**Gallus gallus NP_001308528.1 (large ribosomal subunit protein uL14)**

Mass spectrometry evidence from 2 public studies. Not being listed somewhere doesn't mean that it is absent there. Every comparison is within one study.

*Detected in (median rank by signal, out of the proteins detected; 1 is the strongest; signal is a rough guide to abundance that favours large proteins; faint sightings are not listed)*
* egg tooth  rank 190 of 1400 (1 study)
* upper beak epithelium  rank 200 of 1500 (1 study)
* DF-1 cells (Gallus gallus with Infectious bursal disease virus)  rank 530 of 2900 (1 study)
* DF-1 cells  rank 590 of 2800 (1 study)